# Mus musculus Txnl4a, Thioredoxin-like protein 4A

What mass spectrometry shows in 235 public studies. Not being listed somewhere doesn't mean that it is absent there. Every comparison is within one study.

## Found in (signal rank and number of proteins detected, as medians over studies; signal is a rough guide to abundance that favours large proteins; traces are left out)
- morula — no. 720 of 3300 (1 study)
- astrocytes — no. 1300 of 6200 (1 study)
- lens fiber cells — no. 840 of 2300 (1 study)
- CLU177 cells — no. 1200 of 4100 (1 study)
- hepatoma cells — no. 2000 of 8600 (1 study)
- pluripotent stem cells — no. 1800 of 7000 (1 study)
- lung adenocarcinoma cells — no. 1700 of 5500 (1 study)
- neuroblastoma tumor — no. 2300 of 8200 (2 studies, 1900 to 2700)
- lens — no. 1400 of 3100 (2 studies, 1100 to 1700)
- C2C12 cells — no. 2300 of 7200 (1 study)
- spermatogonia — no. 2200 of 5900 (2 studies, 2100 to 2200)
- retinal progenitor cells — no. 2000 of 4700 (1 study)
- pancreatic cancer organoids — no. 2100 of 5100 (1 study)
- embryonic stem cells — no. 2100 of 5000 (22 studies, middle half 1400 to 2400)
- oocytes and preimplantation embryos — no. 1500 of 2600 (1 study)
- CD8+ T cells — no. 2600 of 6900 (8 studies, middle half 2100 to 3000)
- neocortex — no. 2300 of 5100 (1 study)
- BV-2 cells — no. 2700 of 7100 (2 studies, 2400 to 3000)
- NIH-3T3 cells — no. 2700 of 6800 (3 studies, 2100 to 3300)
- head — no. 2500 of 5800 (1 study)
- B16-F10 cells — no. 2800 of 7400 (1 study)
- hematopoietic progenitor cells — no. 2700 of 6600 (1 study)
- midbrain — no. 2400 of 5100 (1 study)
- embryo head — no. 2900 of 7400 (1 study)
- LLC cells — no. 2500 of 5500 (1 study)
- T cells — no. 2700 of 6100 (3 studies, 2400 to 4300)
- round spermatids — no. 2800 of 6100 (2 studies, 2100 to 3400)
- neural retina — no. 2800 of 6200 (2 studies, 2300 to 3300)
- paw skin — no. 3000 of 6900 (2 studies, 2900 to 3000)
- CD4+ T cells — no. 2900 of 6600 (6 studies, 2000 to 3800)
- diaphragm — no. 2800 of 6100 (1 study)
- Neuro-2a cells — no. 3000 of 7200 (2 studies, 2700 to 3400)
- B16 cells — no. 2700 of 5600 (1 study)
- naive CD8+ T cells — no. 2400 of 4300 (1 study)
- cortical neurons — no. 2900 of 6200 (2 studies, 2200 to 3600)
- Th2 cells — no. 3100 of 7200 (1 study)
- calvarial osteoblasts — no. 2600 of 4800 (1 study)
- IMG microglial cells — no. 3300 of 7700 (2 studies, 2700 to 3800)
- thymus — no. 3300 of 7900 (2 studies, 3000 to 3600)
- ovary — no. 3200 of 6900 (2 studies, 2500 to 3900)
- Hepa 1-6 cells — no. 3000 of 6100 (2 studies, 1500 to 4500)
- colon epithelial cells — no. 3200 of 6800 (3 studies, 3100 to 3700)
- spermatocytes — no. 3200 of 7000 (1 study)
- neural stem cells — no. 2300 of 3600 (2 studies, 1900 to 2800)
- activated splenocytes — no. 2800 of 5000 (1 study)
- forebrain excitatory neurons — no. 2700 of 4700 (1 study)
- brain endothelial cells — no. 3300 of 7200 (1 study)
- retina — no. 3000 of 5800 (5 studies, 2400 to 4200)
- iKras PDAC cells — no. 2800 of 5100 (1 study)
- cortical GFP-negative cells — no. 2700 of 4700 (1 study)
- gastruloids — no. 2800 of 5000 (1 study)
- bEnd.3 cells — no. 3000 of 5600 (1 study)
- intestinal epithelial cells — no. 3500 of 7300 (1 study)
- cultured microglia — no. 3400 of 7000 (1 study)
- fibroblasts — no. 3300 of 6400 (2 studies, 2800 to 3800)
- cardiac outflow tract — no. 3300 of 6200 (1 study)
- anterior presomitic mesoderm — no. 3600 of 7500 (1 study)
- embryo — no. 3200 of 5700 (1 study)
- somites — no. 3700 of 7500 (1 study)
- B cells — no. 3500 of 6800 (2 studies, 3400 to 3700)
- microglia — no. 3400 of 6300 (7 studies, 1400 to 5000)
- blood progenitor cells — no. 3900 of 8300 (1 study)
- spleen B cells — no. 3300 of 5900 (2 studies)
- MIN6 cells — no. 3900 of 8300 (1 study)
- posterior presomitic mesoderm — no. 3700 of 7400 (1 study)
- embryonic fibroblasts — no. 3600 of 6900 (12 studies, middle half 2900 to 4000)
- activated B cells — no. 3800 of 7800 (2 studies, 3700 to 4000)
- liver — no. 3800 of 7300 (15 studies, middle half 3300 to 4500)
- T-cell blasts — no. 2800 of 4100 (1 study)
- testis — no. 3900 of 7800 (4 studies, 3100 to 4300)
- Ba/F3 cells — no. 3300 of 5300 (2 studies, 2600 to 4000)
- blastocyst — no. 2900 of 4200 (1 study)
- glomeruli — no. 4500 of 9700 (1 study)
- small intestine — no. 3700 of 6900 (1 study)
- large intestine — no. 3900 of 7300 (1 study)
- pancreatic islets — no. 4200 of 8500 (2 studies, 3400 to 5000)
- heart — no. 3700 of 6600 (2 studies, 3600 to 3900)
- spinal cord stem cell cultures — no. 4000 of 7700 (1 study)
- spleen — no. 4200 of 8100 (7 studies, 3200 to 5100)
- peritoneal macrophages — no. 3800 of 6800 (1 study)
- pancreatic cancer cells — no. 3900 of 7100 (1 study)
- soleus muscle — no. 3200 of 4800 (1 study)
- bone marrow-derived macrophages — no. 3700 of 6300 (4 studies, 3100 to 4100)
- dorsal root ganglion — no. 4400 of 8800 (2 studies, 4000 to 4700)
- small intestine epithelium — no. 3300 of 4900 (1 study)
- stomach — no. 4200 of 7700 (2 studies, 4100 to 4200)
- small cell lung cancer cells — no. 3600 of 5700 (1 study)
- kidney — no. 4000 of 7100 (8 studies, middle half 3300 to 5100)
- cerebellum — no. 3900 of 6600 (5 studies, 3000 to 4200)
- Hoxb8 progenitor cells — no. 3300 of 4800 (1 study)
- macrophages — no. 3600 of 5500 (2 studies, 3400 to 3800)
- aorta — no. 3400 of 4800 (1 study)
- marginal zone B cells — no. 3400 of 4900 (1 study)
- striatum — no. 3900 of 6500 (3 studies, 2600 to 5500)
- splenic marginal zone B cells — no. 3400 of 4900 (1 study)
- left ventricle — no. 3500 of 5100 (2 studies, 3100 to 3900)
- sciatic nerve — no. 4100 of 7000 (3 studies, 4000 to 4700)
- brain — no. 4300 of 7600 (8 studies, middle half 3700 to 5200)
- lymph node T cells — no. 4100 of 7000 (1 study)
- MEF cells — no. 3500 of 5100 (1 study)
- hippocampus — no. 4200 of 7300 (5 studies, 4000 to 4700)
- kidney tubules — no. 4000 of 6600 (1 study)
- cytotoxic T cells — no. 4100 of 6700 (4 studies, 3600 to 4200)
- primary myoblasts — no. 3900 of 6000 (1 study)
- lung fibroblasts — no. 4200 of 7100 (1 study)
- podocytes — no. 4300 of 7400 (1 study)
- cerebral cortex — no. 4300 of 7200 (3 studies, 4100 to 5300)
- jejunum — no. 4400 of 7600 (2 studies, 2300 to 6600)
- muscle stem cells — no. 4200 of 6900 (1 study)
- lung — no. 4600 of 8200 (4 studies, 4400 to 4800)
- spinal cord macrophages — no. 4800 of 8400 (1 study)
- ML-1 cells — no. 4400 of 7000 (1 study)
- γδT17 cells — no. 4200 of 6100 (1 study)
- mini-oocytes — no. 4200 of 6000 (1 study)
- prefrontal cortex — no. 4300 of 6200 (1 study)
- colon — no. 5300 of 9400 (2 studies, 4900 to 5700)
- MutuDC cells — no. 4400 of 6400 (1 study)
- intestine — no. 5000 of 8000 (1 study)
- splenic red pulp macrophages — no. 4400 of 6400 (1 study)
- forebrain — no. 4900 of 7600 (1 study)
- hippocampal neurons — no. 5100 of 8000 (1 study)
- thalamus — no. 5300 of 8800 (1 study)
- primary neurons — no. 6200 of 9200 (1 study)

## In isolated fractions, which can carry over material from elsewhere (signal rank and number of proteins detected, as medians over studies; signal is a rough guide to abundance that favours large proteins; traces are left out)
- C2C12 cells, nucleus — no. 480 of 5800 (1 study)
- liver, nucleus — no. 650 of 2800 (1 study)
- brain, nucleus — no. 710 of 3100 (1 study)
- MH-S cells, extracellular vesicles — no. 1000 of 4300 (1 study)
- embryonic stem cells, nuclear extract — no. 970 of 3800 (1 study)
- embryonic stem cells, nucleus — no. 1200 of 4200 (3 studies, 850 to 1800)
- embryonic stem cells, chromatin — no. 2100 of 7900 (1 study)

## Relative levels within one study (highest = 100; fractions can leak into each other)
- cerebellum 100, hippocampus 64, cerebral cortex 47
- fractions of neural stem cells: nucleus 100, cytosol 47, whole 35

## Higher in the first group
- LPS and IL-4 (24 h) vs naive [CD19+ B cells sorted from lymph nodes of adult C57BL/6 mice]: 1.6x (n=3)
- 48 h of epiblast-like cell induction vs untreated [mouse embryonic stem cells (E14TG2a) differentiated towards epiblast-like cells]: 1.6x (n=4)
- 72 h of epiblast-like cell induction vs untreated [mouse embryonic stem cells (E14TG2a) differentiated towards epiblast-like cells]: 1.6x (n=4)
- epiblast-like stem cells (72 h) vs 2iL ground state [mouse E14Tg2a embryonic stem cells]: 1.6x (n=3)
- CHIR99021 only (PD0325901 withdrawn) for 3 days vs 2iL [mouse E14Tg2a embryonic stem cells]: 1.9x (n=3)
- 48 h vs 0 h [mouse embryonic stem cell-derived gastruloids]: 1.6x (n=3)
- 96 h vs 0 h [mouse embryonic stem cell-derived gastruloids]: 1.6x (n=3)
- low arginine vs normal arginine medium, both with DMSO [mouse MBEC4 brain microvascular endothelial cells]: 1.6x (n=3)
- low arginine vs normal arginine medium, both with GCN2iB [mouse MBEC4 brain microvascular endothelial cells]: 2x (n=3)

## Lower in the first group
- CD3/CD28 activation for 48 h vs non-stimulated, empty vector [primary CD4+ T cells from mice transduced with an empty vector]: 1.7x (n=4)
- Ant2 knockout vs wild type [CD8 T cells from spleen of mice]: quantified only in Wild type (n=5)
- C. rodentium-attached vs non-attached cells, wild-type infection at 6 dpi [EpCAM+ colonic epithelial cells sorted from distal colon of C57BL/6 mice]: 1.4x (n=3)
- C. rodentium-attached vs non-attached cells, CRM12 infection at 6 dpi [EpCAM+ colonic epithelial cells sorted from distal colon of C57BL/6 mice]: 1.4x (n=3)
- treated vs untreated [ileum of mice]: 1.6x (n=8)
- wild-type Citrobacter rodentium infection vs uninfected [intestinal epithelial cells isolated from the colon of mice]: 1.3x (n=2)
- 4 weeks vs 1 week of age [kidney of C57BL/6J mice]: 1.5x (n=10)
- ischemia-reperfusion injury vs sham, both on control diet [kidney of male mice]: 1.7x (n=3)
- ethanol vs untreated, in wild-type cells [mouse kidney medullary (KM) cells]: quantified only in WT untreated (n=3)
- IL-4 vs untreated [cultured primary mouse mast cells]: 1.7x (n=4)
- IgE and IL-4 vs untreated [cultured primary mouse mast cells]: 1.7x (n=4)
- 4F mini-oocytes (day 21) vs in vivo fully grown oocytes [oocyte-like cells (mini-oocytes) induced in culture from mouse embryonic stem cells vs fully grown oocytes collected from ovaries of mice]: 2.1x (n=3)
- 8F mini-oocytes (day 21) vs in vivo fully grown oocytes [oocyte-like cells (mini-oocytes) induced in culture from mouse embryonic stem cells vs fully grown oocytes collected from ovaries of mice]: 1.9x (n=3)
- fluvastatin pre-treatment vs none, both LPS + IL-4 in cholesterol-free medium [splenic B cells from adult C57BL/6J mice]: 1.5x (n=4)

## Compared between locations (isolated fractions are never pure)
- kidney vs liver, ZT4 [Mus musculus nuclear extract]: 3.5x higher (n=3)
- nucleus vs whole cell input [mouse neural stem cells]: 2.8x higher (n=4)
- nucleus vs cytosol [mouse neural stem cells]: 2.1x higher (n=4)
- exosomes vs parental cell lysate [Mus musculus T-cell blasts]: 2.4x higher (n=3)

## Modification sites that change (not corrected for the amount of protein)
- S132 phosphorylation (P83876): 4OHT induction of cRAF-ErT2 (2 h) vs non-induced, both with DMSO [Erk1-knockout, Erk2-null mouse embryonic stem cells expressing analogue-sensitive Erk2 Q103A and inducible cRAF-ErT2]: 4.3x higher (n=3)
- S132 phosphorylation (P83876): 1-NM-PP1 vs DMSO pretreatment, both with 4OHT induction [Erk1-knockout, Erk2-null mouse embryonic stem cells expressing analogue-sensitive Erk2 Q103A and inducible cRAF-ErT2]: 3.8x lower (n=3)
- S132 phosphorylation (P83877): 32 °C vs 37 °C, both in 350 mOsm/l medium [quiescent primary lung fibroblasts from mice, grown to confluence in culture]: 2.7x lower (n=2)